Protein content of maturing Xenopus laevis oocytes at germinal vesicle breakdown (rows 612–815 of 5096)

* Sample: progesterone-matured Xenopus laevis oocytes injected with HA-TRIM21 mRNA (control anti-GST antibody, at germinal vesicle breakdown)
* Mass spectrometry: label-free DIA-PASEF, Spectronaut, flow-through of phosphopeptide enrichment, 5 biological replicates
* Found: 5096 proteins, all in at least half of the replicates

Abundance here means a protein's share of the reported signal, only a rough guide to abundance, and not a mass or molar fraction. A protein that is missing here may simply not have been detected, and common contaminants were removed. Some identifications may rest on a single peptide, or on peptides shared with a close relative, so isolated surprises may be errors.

gene	protein id	name	abundance (%)	detected in
eif2s1	Q7ZTK4	Eukaryotic translation initiation factor 2 subunit 1	0.03	5/5
lsm6.L	A0A974DT88	Sm domain-containing protein	0.03	5/5
rpa3.L	A0A974CN53	Replication protein A 14 kDa subunit	0.03	5/5
LOC108699777	A0A1L8F032	Cytoplasmic dynein 1 heavy chain 1 isoform X1	0.029	5/5
cnpy2.S	A0A974DJ79	Saposin B-type domain-containing protein	0.029	5/5
XELAEV_18034852mg	A0A974CEN2	Inorganic pyrophosphatase	0.029	5/5
mvp.L	A0A8J0U301	Major vault protein	0.029	5/5
igf2bp3-b	O57526	Insulin-like growth factor 2 mRNA-binding protein 3-B	0.029	5/5
sdha-a	Q6PA58	Succinate dehydrogenase [ubiquinone] flavoprotein subunit A, mitochondrial	0.029	5/5
EIF3B	A0A974C0J3	Eukaryotic translation initiation factor 3 subunit B	0.029	5/5
rnpep.L	Q641C7	MGC82089 protein	0.029	5/5
eif2ak3.S	A0A1L8HKK4	PRKR-like endoplasmic reticulum kinase	0.029	5/5
rpa1	Q01588	Replication protein A 70 kDa DNA-binding subunit	0.029	5/5
LOC100037030	A1L3K2	Pyruvate kinase	0.029	5/5
LOC108696036	A0A8J1L9B5	Ovostatin	0.029	5/5
sord.S	A0A8J0V0H0	Sorbitol dehydrogenase	0.029	5/5
prmt5	Q6NUA1	Protein arginine N-methyltransferase 5	0.029	5/5
XELAEV_18032786mg	A0A974CIA4	Glycine--tRNA ligase	0.029	5/5
txnl1.S	A0A974DWK3	Thioredoxin-like protein 1	0.029	5/5
mydgf.L	A0A1L8HWB4	Myeloid-derived growth factor	0.029	5/5
fkbp1a	O42123	Peptidyl-prolyl cis-trans isomerase FKBP1A	0.029	5/5
cnpy2.L	A0A1L8HHT4	Uncharacterized protein LOC734679 isoform X3	0.029	5/5
ndrg2.L	A0A8J0V9Z7	Protein NDRG2	0.029	5/5
pdha1.L	A0A1L8HDJ9	Pyruvate dehydrogenase E1 component subunit alpha	0.028	5/5
SUCLG1	A0A974DWB7	Succinate--CoA ligase	0.028	5/5
actn4.L	A0A1L8F929	Alpha-actinin-4	0.028	5/5
psme1.S	Q6GP09	Proteasome activator complex subunit 1	0.028	5/5
pdhb.S	Q6GR17	Pyruvate dehydrogenase E1 component subunit beta	0.028	5/5
XB5768883.L	A0A8J0TXM7	MGC86492 protein isoform X1	0.028	5/5
XELAEV_18008952mg	A0A974I0B9	Dihydropteridine reductase	0.028	5/5
eif3c.S	A0A8J0TWC5	Eukaryotic translation initiation factor 3 subunit C	0.028	5/5
vps4b.L	A0A1L8FXP4	vesicle-fusing ATPase	0.028	5/5
XELAEV_18038978mg	A0A974C727	Plastin-3	0.028	5/5
serpinb6.L	A0A8J1KV61	Serpin B6	0.028	5/5
etf1	P35615	Eukaryotic peptide chain release factor subunit 1	0.028	5/5
sord.L	Q6DJH7	Sorbitol dehydrogenase	0.028	5/5
tmem263-b	Q5U4X2	Transmembrane protein 263-B	0.028	5/5
XELAEV_18039438mg	A0A974C821	methylmalonate-semialdehyde dehydrogenase (CoA acylating)	0.028	5/5
pafah1b1.S	A0A1L8H632	Lissencephaly-1 homolog	0.028	5/5
fkbp3.L	A0A974H824	peptidylprolyl isomerase	0.028	5/5
ube2k.L	A0A8J0THX4	Ubiquitin-conjugating enzyme E2 K	0.028	5/5
XELAEV_18006748mg	A0A974I4G9	UV excision repair protein RAD23	0.028	5/5
usp5.S	A0A8J0T4P2	Ubiquitin carboxyl-terminal hydrolase	0.028	5/5
XB22169562.L	A0A1L8HXC3	Uncharacterized protein XB22169562.L	0.028	5/5
rab7a.S	A0A974D1J9	Ras-related protein Rab-7a	0.028	5/5
sars1.S	A0A1L8H748	serine--tRNA ligase	0.028	5/5
prps2	Q7ZXC9	Ribose-phosphate pyrophosphokinase 2	0.028	5/5
ranbp1.L	A0A8J0TPF7	RAN binding protein 1 L homeolog isoform X1	0.027	5/5
XELAEV_18010029mg	A0A974DTD3	UV excision repair protein RAD23	0.027	5/5
nans.S	Q6IRP2	MGC83164 protein	0.027	5/5
XELAEV_18008662mg	A0A974DR74	MI domain-containing protein	0.027	5/5
wasl.L	A0A8J1MHI1	WASP like actin nucleation promoting factor L homeolog isoform X1	0.027	5/5
ywhaq	Q52M98	14-3-3 protein theta	0.027	5/5
ccdc30.L	A0A1L8FM97	Coiled-coil domain-containing protein 30 isoform X1	0.027	5/5
XELAEV_18043193mg	A0A974BW66	Proteasome subunit beta	0.027	5/5
ywhaq.L	A0A1L8GBH6	14-3-3 protein theta	0.027	5/5
XELAEV_18013132mg	A0A974HZC7	Importin N-terminal domain-containing protein	0.027	5/5
atp6v1e1.S	A0A1L8GQM2	V-type proton ATPase subunit E 1	0.027	5/5
LOC734152	Q505M7	Isovaleryl-CoA dehydrogenase, mitochondrial	0.027	5/5
pak2.S	A0A1L8G4S9	non-specific serine/threonine protein kinase	0.027	5/5
XELAEV_18046056mg	A0A974BSN3	Collagen alpha-1(I) chain	0.027	5/5
lrrc40	Q6GPJ5	Leucine-rich repeat-containing protein 40	0.027	5/5
XELAEV_18031045mg	A0A974HFC8	Ribosomal protein L15	0.026	5/5
gatd3alc.1.L	A0A1L8F736	Glutamine amidotransferase-like class 1 domain-containing protein 3A, mitochondrial	0.026	5/5
cct5.S	Q7ZTM0	T-complex protein 1 subunit epsilon	0.026	5/5
XELAEV_18021232mg	A0A974DBC4	E2 ubiquitin-conjugating enzyme	0.026	5/5
XELAEV_18028541mg	A0A974HGT1	Calpain-1 catalytic subunit	0.026	5/5
sod1-a	P13926	Superoxide dismutase [Cu-Zn] A	0.026	5/5
LOC108699158	A0A8J1LJF0	Eukaryotic translation initiation factor 3 subunit F	0.026	5/5
nmt1.L	Q7ZYT2	Glycylpeptide N-tetradecanoyltransferase	0.026	5/5
rpl11.S	A0A310UEC1	Large ribosomal subunit protein uL5	0.026	5/5
gdi2.S	A0A1L8GTQ4	Rab GDP dissociation inhibitor	0.026	5/5
XELAEV_18024954mg	A0A974CYM4	Programmed cell death protein 5	0.026	5/5
oat.L	A0A1L8FIZ3	Ornithine aminotransferase	0.026	5/5
LOC108698757	A0A8J0TC52	Small ribosomal subunit protein uS14	0.026	5/5
LOC733283	A0A8J1LBP4	Talin-1 isoform X2	0.026	5/5
pld3	Q6PB03	5'-3' exonuclease PLD3	0.026	5/5
dld.S	Q7T0W0	Dihydrolipoyl dehydrogenase	0.026	5/5
ak2	Q8AVD3	Adenylate kinase 2, mitochondrial	0.026	5/5
XELAEV_18028048mg	A0A974CXF1	Protein disulfide-isomerase A6	0.026	5/5
LOC108698575	A0A8J0TBC2	Valine--tRNA ligase	0.026	5/5
kpna6.S	Q70PC4	Importin subunit alpha	0.026	5/5
XELAEV_18015391mg	A0A974DJ25	Eukaryotic translation initiation factor 4H	0.026	5/5
LOC397806	Q6NRK2	Thimet oligopeptidase	0.026	5/5
dynlrb1.S	A0A1L8EMN4	Dynein light chain roadblock	0.025	5/5
hmgb3.L	A0A974C7Y0	HMG box domain-containing protein	0.025	5/5
hmgb3.S	A0A8J1LM83	High mobility group box 3 S homeolog isoform X1	0.025	5/5
LOC108716665	A0A1L8G820	Superoxide dismutase	0.025	5/5
rps27l.L	A0A1L8GZY5	40S ribosomal protein S27	0.025	5/5
copb2.S	Q7ZTR0	Coatomer subunit beta'	0.025	5/5
snd1.L	A0A8J0ULR2	Staphylococcal nuclease domain-containing protein	0.025	5/5
hnrnpdl.S	A0A8J0U4L6	Heterogeneous nuclear ribonucleoprotein D-like-B isoform X1	0.025	5/5
abce1.L	A0A1L8HUP8	ATP-binding cassette sub-family E member 1	0.025	5/5
iars1.L	A0A1L8GP15	isoleucine--tRNA ligase	0.025	5/5
pold1.L	A0A1L8FNR6	DNA polymerase	0.025	5/5
prkra-a	Q7ZYA5	Interferon-inducible double-stranded RNA-dependent protein kinase activator A homolog A	0.025	5/5
EIF3A	A0A974CBX2	Eukaryotic translation initiation factor 3 subunit A	0.025	5/5
LOC108697802	A0A8J1LDB4	Glycogen [starch] synthase	0.025	5/5
ccdc162p.L	A0A1L8G907	Uncharacterized protein ccdc162p.L	0.024	5/5
rheb.S	A0A1L8FQH6	GTP-binding protein Rheb	0.024	5/5
rnpep.S	A0A974DHJ0	Peptidase M1 leukotriene A4 hydrolase/aminopeptidase C-terminal domain-containing protein	0.024	5/5
actr2-a/actr2-b	Q7ZTP2	Actin-related protein 2-A	0.024	5/5
XELAEV_18039747mg	A0A974C9D5	Apoptosis regulatory protein Siva	0.024	5/5
MGC114910	Q4V7Z2	Moesin	0.024	5/5
arcn1.S	Q7T0U9	Coatomer subunit delta	0.024	5/5
agl.L	A0A1L8GN75	Glycogen debranching enzyme	0.024	5/5
LOC108700410	A0A1L8F506	Prefoldin subunit 2	0.024	5/5
mtap.L	A0A8J0ULS2	S-methyl-5'-thioadenosine phosphorylase	0.024	5/5
taf15.S	A0A1L8H831	TATA-box binding protein associated factor 15 S homeolog isoform X1	0.024	5/5
hdlbp.L	A0A1L8GAR0	Vigilin	0.024	5/5
coro1c.L	A0A1L8HZY6	Coronin	0.024	5/5
tubal3.2.L	A0A8J0UQF0	Tubulin alpha chain	0.024	5/5
hspa14-b	A2VD93	Heat shock 70 kDa protein 14-B	0.023	5/5
tpd52l2.S	A0A8J1LW52	Tumor protein D52-like 2 S homeolog isoform X2	0.023	5/5
aldh18a1.L	A0A1L8FJ61	Delta-1-pyrroline-5-carboxylate synthase	0.023	5/5
dnajc2.S	A0A1L8GTY5	DnaJ homolog subfamily C member 2	0.023	5/5
XELAEV_18039773mg	A0A974C8F2	C-1-tetrahydrofolate synthase, cytoplasmic	0.023	5/5
stip1	Q7ZWU1	Stress-induced-phosphoprotein 1	0.023	5/5
tpd52.S	A0A8J1L0V3	Uncharacterized protein LOC734839 isoform X4	0.023	5/5
anxa3.S	A0A1L8HMI8	Annexin	0.023	5/5
pclaf.L	A0A1L8H048	PCNA-associated factor	0.023	5/5
srm.L	A0A974CFF0	PABS domain-containing protein	0.023	5/5
XELAEV_18033084mg	Q6NRB2	3-hydroxyisobutyrate dehydrogenase	0.023	5/5
tstd3.L	A0A1L8G905	Thiosulfate sulfurtransferase/rhodanese-like domain-containing protein 3	0.023	5/5
endou-a	Q8JFY9	Poly(U)-specific endoribonuclease-A	0.023	3/5
XELAEV_18012917mg	A0A974DR70	Coiled-coil domain-containing protein 138	0.023	5/5
myl12b.S	A0A1L8FSU2	Myosin regulatory light chain 2, smooth muscle Minor isoform	0.023	5/5
rtca.L	A0A8J0PWW3	RNA 3'-terminal phosphate cyclase	0.023	5/5
thop1.S	A0A8J0U0W1	Thimet oligopeptidase	0.023	5/5
XELAEV_18030627mg	A0A974CMA3	Uncharacterized protein	0.023	5/5
ptges3.L	A0A8J1M6Y9	Prostaglandin E synthase 3	0.023	5/5
LOC108704466	A0A8J1LHL2	HECT-type E3 ubiquitin transferase	0.023	5/5
lrpprc.L	A0A1L8G6D3	Leucine-rich PPR motif-containing protein, mitochondrial	0.023	5/5
naxe.L	A0A1L8FCB7	NAD(P)H-hydrate epimerase	0.023	5/5
ssbp1-b	P09381	Single-stranded DNA-binding protein 1-B, mitochondrial	0.023	5/5
psmd11.L	A0A1L8ESB3	26S proteasome non-ATPase regulatory subunit 11	0.022	5/5
atp6v1a.L	A0A974DMS2	H(+)-transporting two-sector ATPase	0.022	5/5
XELAEV_18030034mg	A0A974CUG2	Low molecular weight phosphotyrosine protein phosphatase	0.022	5/5
copg1.L	Q6P7I2	Coatomer subunit gamma	0.022	5/5
hspa9.S	A0A974HQ94	Stress-70 protein, mitochondrial	0.022	5/5
bpnt1.L	Q6DCL1	3'(2'),5'-bisphosphate nucleotidase 1	0.022	5/5
fscn1.S	A0A1L8EQ20	Fascin	0.022	5/5
dhrs11.S	A0A1L8H723	Dehydrogenase/reductase (SDR family) member 11 S homeolog isoform X1	0.022	5/5
ufd1.S	A0A974DUQ5	Ubiquitin fusion degradation protein 1 homolog	0.022	5/5
hat1.L	A0A974BZG9	Histone acetyltransferase type B catalytic subunit	0.022	5/5
XELAEV_18007973mg	A0A974I5V9	Hydroxysteroid (17-beta) dehydrogenase 4	0.022	5/5
mthfd1l.L	A0A1L8G7L9	formate--tetrahydrofolate ligase	0.022	5/5
copa.S	A0A1L8F4N1	Coatomer subunit alpha	0.022	5/5
sept2-b	Q63ZQ1	Septin-2B	0.022	5/5
psmd6.S	Q5XGT1	26S proteasome non-ATPase regulatory subunit 6	0.022	5/5
dctn1	Q6PCJ1	Dynactin subunit 1	0.022	5/5
eif4e3-a	Q6GR08	Eukaryotic translation initiation factor 4E type 3-A	0.022	5/5
acadvl.L	A0A1L8H4A9	Very long-chain specific acyl-CoA dehydrogenase, mitochondrial	0.022	5/5
cad.L	A0A1L8GD17	CAD protein	0.022	5/5
plin3.L	Q7ZTJ6	Perilipin	0.022	5/5
ptmap12.S	A0A1L8FGB5	Parathymosin	0.022	5/5
LOC108703217	A0A1L8EQX8	Phosphoribosyl pyrophosphate synthase-associated protein 2	0.022	5/5
suclg2.L	A0A974D876	Succinate--CoA ligase	0.022	5/5
pfdn1.L	A0A1L8GXE1	Prefoldin subunit 1	0.022	5/5
XELAEV_18030252mg	A0A974CTN7	enoyl-CoA hydratase	0.022	5/5
mpst.S	Q0VGW5	Sulfurtransferase	0.022	5/5
XELAEV_18012789mg	Q6GME2	Ester hydrolase C11orf54 homolog	0.022	5/5
atp6v1h.S	A0A1L8FT39	V-type proton ATPase subunit H	0.022	5/5
LOC108695919	A0A8J1L7R1	Guanylate-binding protein 1-like	0.022	5/5
ube2v1.L	Q7SY77	Ubiquitin-conjugating enzyme E2 variant 1	0.022	5/5
eef2.2.L	A0A1L8I2U3	Uncharacterized protein LOC398780 isoform X1	0.021	5/5
prep.S	A0A1L8G2Y9	Prolyl endopeptidase	0.021	5/5
rbp1.L	Q6NU58	MGC81232 protein	0.021	5/5
hspa1l.S	A0A974HA22	Heat shock cognate 71 kDa protein	0.021	5/5
usp5.L	A0A8J0SZI4	Ubiquitin carboxyl-terminal hydrolase	0.021	5/5
psmb5.L	A0A1L8HYU0	Proteasome subunit beta	0.021	5/5
ppp2r2a.S	A0A974HQG0	Serine/threonine-protein phosphatase 2A 55 kDa regulatory subunit B	0.021	5/5
cpne3.S	A0A1L8FTG7	Copine-3	0.021	5/5
dhdh	Q6DKE0	Trans-1,2-dihydrobenzene-1,2-diol dehydrogenase	0.021	5/5
gcn1.L	A0A1L8I066	EIF-2-alpha kinase activator GCN1	0.021	5/5
nap1l1-b	Q7ZY81	Nucleosome assembly protein 1-like 1-B	0.021	5/5
pcca.L	A0A1L8HH71	Propionyl-CoA carboxylase alpha chain, mitochondrial	0.021	5/5
idh3a.S	A0A8J0UMM0	Isocitrate dehydrogenase	0.021	5/5
dbnl-a	Q7ZXQ9	Drebrin-like protein A	0.021	5/5
XELAEV_18022725mg	A0A974HNF6	Protein LSM14 homolog A	0.021	5/5
rps19.S	A0A310TRG4	Small ribosomal subunit protein eS19	0.021	5/5
c5.2.L	A0A8J1LFH2	Complement C5-like isoform X2	0.021	5/5
XELAEV_18003601mg	A0A974BN94	Peptidyl-prolyl cis-trans isomerase	0.021	5/5
ssrp1	Q9W602	FACT complex subunit SSRP1	0.021	5/5
abcf2.S	A0A8J0SYL0	ATP-binding cassette sub-family F member 2	0.021	5/5
eif2s2.S	A0A8J1LWC1	Eukaryotic translation initiation factor 2 subunit 2	0.021	5/5
XELAEV_18043872mg	A0A974BXY2	Carboxypeptidase	0.021	5/5
XELAEV_18039849mg	A0A974C8J1	Galectin	0.021	5/5
naa40.S	A0A8J0V594	N-alpha-acetyltransferase 40	0.021	5/5
LOC108696601	A0A8J0TBA4	Metallothionein	0.021	5/5
XELAEV_18015103mg	A0A974DJN3	CTP synthase	0.021	5/5
asf1ab	Q7T0M6	Histone chaperone asf1a-B	0.021	5/5
glod5	Q4KLB0	Glyoxalase domain-containing protein 5	0.021	5/5
adk.S	Q6DJM1	Adenosine kinase	0.021	5/5
nudt16	Q6TEC1	U8 snoRNA-decapping enzyme	0.02	5/5
tmem263-a	Q640X6	Transmembrane protein 263-A	0.02	5/5
eif3l.S	A0A1L8GH36	Eukaryotic translation initiation factor 3 subunit L	0.02	5/5
padi2.S	Q7ZWR3	protein-arginine deiminase	0.02	5/5
cbr1.1.S	A0A974DGL9	carbonyl reductase (NADPH)	0.02	5/5
ap1b1.L	A0A1L8I0E8	AP complex subunit beta	0.02	5/5
mmcm3	P49739	Maternal DNA replication licensing factor mcm3	0.02	5/5
nap1l1.S	A0A1L8GUC2	Nucleosome assembly protein 1-like 1-A isoform X1	0.02	5/5
XELAEV_18011569mg	A0A974DL46	1,4-alpha-glucan branching enzyme	0.02	5/5
rcc2	Q52KW8	Protein RCC2 homolog	0.02	5/5